Title: Flagellum-specific ATP synthase (fliI) in Escherichia coli [P52612]

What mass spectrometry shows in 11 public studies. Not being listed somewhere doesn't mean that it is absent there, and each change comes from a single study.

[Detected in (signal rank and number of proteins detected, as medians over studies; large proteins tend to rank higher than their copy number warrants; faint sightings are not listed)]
- cultured cells | #1300 of 2400 (8 studies, middle half 960 to 1400)

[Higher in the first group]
- periplasmic hGH production (DsbA signal peptide) vs empty vector, in Escherichia coli W3110 Δrha cells carrying a rhamnose-inducible expression vector, grown in LB: 1.6-fold (n=3)
- hfq deletion vs wild type, in Escherichia coli K-12 MG1655 cells grown in Gutnick minimal medium and nitrogen-starved for 24 h: 7.5-fold (n=3)
- nitroxoline-resistant mutant M7 vs wild type, in Escherichia coli ATCC 25922 grown to early stationary phase in Mueller-Hinton broth: 1.8-fold (n=4)

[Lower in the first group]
- periplasmic hGH production (PhoA signal peptide) vs empty vector, in Escherichia coli W3110 Δrha cells carrying a rhamnose-inducible expression vector, grown in LB: quantified only in empty vector (n=3)
- tolC ybjP double deletion vs wild type, exponential phase, in Escherichia coli BW25113 cells grown in Mueller Hinton broth, exponential phase: quantified only in WT exponential (n=3)
- tolC ybjP double deletion vs wild type, stationary phase, in Escherichia coli BW25113 cells grown in Mueller Hinton broth, stationary phase: quantified only in WT stationary (n=3)